## Vitis vinifera VIT_12s0034g01140 Basic blue protein

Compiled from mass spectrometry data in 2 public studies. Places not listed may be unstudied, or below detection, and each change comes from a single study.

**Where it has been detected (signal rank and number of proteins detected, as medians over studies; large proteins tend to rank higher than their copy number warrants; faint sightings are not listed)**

berry skin (Vitis vinifera with Vitis labrusca); no. 21 of 820 (1 study)
leaf petiole; no. 62 of 3900 (1 study)
leaf petiole (Vitis vinifera with Grapevine red blotch virus); no. 82 of 4000 (1 study)
berry skin (Vitis vinifera with Vitis berlandieri with Vitis riparia); no. 160 of 1000 (1 study)
berry skin; no. 200 of 1000 (1 study)
leaf; no. 1100 of 2900 (1 study)
young leaf; no. 1200 of 2400 (1 study)
leaf (Vitis vinifera with Grapevine red blotch virus); no. 1400 of 3000 (1 study)
young leaf (Vitis vinifera with Grapevine red blotch virus); no. 1400 of 2400 (1 study)